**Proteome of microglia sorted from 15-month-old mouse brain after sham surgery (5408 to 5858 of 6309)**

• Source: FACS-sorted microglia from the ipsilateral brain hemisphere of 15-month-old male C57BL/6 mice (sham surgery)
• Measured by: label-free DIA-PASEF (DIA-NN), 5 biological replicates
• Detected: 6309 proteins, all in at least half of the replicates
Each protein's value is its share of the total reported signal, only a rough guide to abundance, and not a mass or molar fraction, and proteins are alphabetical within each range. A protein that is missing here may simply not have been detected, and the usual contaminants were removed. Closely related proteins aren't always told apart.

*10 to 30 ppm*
• 2410002F23Rik
• Aacs
• Aarsd1
• Acaca
• Adat1
• Adgre5
• Adipoq
• Adnp2
• Ahdc1
• Aida
• Anpep
• Ap4e1
• Apba1
• Apoh
• Aptx
• Arhgap18
• Arhgap31
• Arhgef18
• Arl2bp
• Arsk
• Ate1
• Atg12
• Atp13a2
• Atpaf2
• B4galt4
• Blzf1
• Bnip3
• Braf
• Bsn
• Calcoco1
• Ccdc186
• Ccdc85c
• Ccnh
• Cd14
• Cdc27
• Cdh2
• Cdk2
• Celsr3
• Cenpa
• Cep41
• Cert1
• Chchd1
• Ciao2b
• Cib1
• Clcn4
• Clcn7
• Clstn3
• Cnot11
• Cog5
• Cog6
• Cog7
• Coil
• Copz2
• Coq8a
• Cox7a1
• Cpne5
• Creld1
• Cyp4f13
• D17h6s53e
• D2hgdh
• Dcaf5
• Ddhd2
• Ddx56
• Dennd1a
• Dennd1b
• Dennd1c
• Disc1
• Dlg3
• Dlg4
• Dnaaf5
• Dnajc28
• Dnmt3a
• Dpp6
• Dram2
• Dtx3
• Dym
• E2f3
• Eef1a2
• Eif1ad
• Eif2ak3
• Eif2b1
• Enpp6
• Epc2
• Ercc2
• Ercc5
• Erich1
• Etfrf1
• Etnk1
• Fadd
• Fam151b
• Fam234a
• Farp1
• Fbrsl1
• Fbxo11
• Fbxo38
• Fchsd1
• Fer
• Fgg
• Fntb
• Fos
• Fry
• Fut8
• Gabbr1
• Galnt3
• Ggt1
• Gipc1
• Glipr2
• Glrx2
• Gnpat
• Gnptg
• Golim4
• Gpr155
• Gpsm1
• Gria2
• H2-Eb1
• Hdac10
• Hdac4
• Hdac6
• Heca
• Hgh1
• Hip1r
• Hivep3
• Hlcs
• Hmgxb4
• Homer3
• Hps3
• Hsd11b1
• Hspbap1
• Ifi47
• Ifit1
• Ifit2
• Igkv8-28
• Itfg2
• Itga3
• Kat5
• Kcnab2
• Kdm5c
• Keap1
• Kyat1
• Lat2
• Lbh
• Lgi1
• Lpin1
• Lrrc8a
• Lrrk1
• Luzp1
• Map3k7
• Mapk8ip3
• Mcm4
• Mettl16
• Mettl17
• Mfn2
• Mib2
• Micu1
• Mink1
• Mov10
• Mpg
• Mphosph10
• Mprip
• Mrpl16
• Mrpl30
• Mrpl34
• Mrps5
• Mrps6
• Mtmr12
• Naa20
• Naa80
• Nav1
• Nckap5l
• Ndrg4
• Nectin4
• Neil2
• Ngdn
• Nkiras2
• Nle1
• Nol6
• Nop9
• Nrxn1
• Nsmce4a
• Nsun4
• Nthl1
• Ntrk2
• Nudt12
• Osbpl8
• Oxa1l
• Pagr1a
• Patz1
• Pdcd7
• Peli1
• Pex3
• Pgap1
• Phkg2
• Pid1
• Pik3cb
• Pik3r6
• Pisd
• Plpp3
• Pnp2
• Polr1b
• Polr3a
• Polr3e
• Ppip5k2
• Ppm1e
• Prkdc
• Pros1
• Prss34
• Ptgfrn
• Pwwp2a
• R3hcc1l
• R3hdm1
• Ralbp1
• Rasip1
• Rbm45
• Rbm47
• Rbms1
• Rcbtb2
• Relch
• Rfc1
• Rgs3
• Rin2
• Rnf13
• Rnf135
• Rnf141
• Rnf216
• Rps6kb1
• Rrad
• S100a16
• Sbf2
• Scoc
• Sec24d
• Shc1
• Shoc2
• Shprh
• Sirt1
• Slc25a24
• Slc25a35
• Slc25a46
• Smad1
• Smg8
• Smpd2
• Sntb2
• Snx14
• Sorcs2
• Stard7
• Stat2
• Supt20h
• Tada2b
• Taf6l
• Tank
• Taok1
• Tbp/Tbpl2
• Tcn2
• Tcp11l2
• Tex2
• Tfpt
• Tgif1/Tgif2
• Tkfc
• Tma16
• Tmem131
• Tmem205
• Tmem245
• Tmem260
• Tmem38b
• Tnip2
• Top3b
• Tpcn1
• Trabd
• Trappc10
• Trim11
• Trim41
• Trio
• Trip4
• Tspan2
• Ttc39b
• Ttc9
• Tusc3
• Ubr1
• Uqcc3
• Uqcc6
• Usp3
• Utp11
• Utp20
• Utp4
• Vps50
• Wdsub1
• Yes1
• Yipf6
• Zc3h10
• Zdhhc20
• Zfp62
• Zfp646
• Zfyve26
• Zmat5
• Znf598
• Znf703
• Znrf2
• Zw10

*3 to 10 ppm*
• Aatk
• Abcg1
• Acad11
• Acan
• Accs
• Adam15
• Adam23
• Adarb1
• Akap11
• Ap4m1
• Aplp2
• Arhgap39
• Arl15
• Ascc1
• Asdurf
• Baz2a
• C2cd2l
• C5ar1
• Carmil1
• Casp2
• Ccdc137
• Ccdc174
• Cep20
• Cep63
• Cfap418
• Chd9
• Clk3
• Col4a2
• Coq8b
• Cpm
• Ctnnbip1
• Dcp1b
• Ddx50
• Ddx54
• Dennd5a
• Dhx34
• Dnah2
• Dnase1
• Ell
• Enpep
• Epha2
• Ercc4
• Exoc6
• Fbrs
• Fbxo3
• Flcn
• Foxn3
• Gcnt1
• Gse1
• Hdgfl3
• Homer1
• Iap
• Icoslg
• Ift20
• Il1a
• Impact
• Inpp4a
• Inpp5b
• Ints11
• Itgb1bp1
• Itgb8
• Kat6a
• Kbtbd11
• Kctd18
• Kdm4a
• Ldlrap1
• Leng1
• Lhpp
• Lig1
• Lrrc58
• Maged1
• Map3k6
• Map4k2
• Maz
• Med14
• Med31
• Micu3
• Mroh1
• Mrpl2
• Msmo1
• Mttp
• Mup18/Mup6/Mup11/…
• Myl12a
• N4bp2l2
• Nell2
• Nfkbie
• Nop53
• Notch1
• Optn
• P3h2
• Pak1ip1
• Pank2
• Parp10
• Paxx
• Pdpr
• Pex39
• Phldb1
• Phyhip
• Pibf1
• Polg2
• Polr1g
• Ppp6r2
• Prkce
• Prps1l1
• Psd4
• Qsox2
• Rab3ip
• Rnaseh2b
• Rnf170
• Rnf7
• Rrm2b
• Rybp
• Scrib
• Sec14l1
• Sepsecs
• Sfxn2
• Shtn1
• Sipa1l1
• Slc17a5
• Slc18b1
• Slc30a1
• Smug1
• Smurf1
• Snrk
• Srr
• Stk17b
• Syne1
• Taf5l
• Tango2
• Taok2
• Tigar
• Timmdc1
• Tnrc6c
• Trim12a
• Trim26
• Trim30a
• Trim5
• Ttc9c
• Tut4
• Tyk2
• Ulk3
• Unkl
• Usp34
• Uvssa
• Vgll4
• Vps13d
• Xxylt1
• Zhx3
• Znf48
• Znf511
• Znf513
• Znf608
• Znf609
• Zyg11b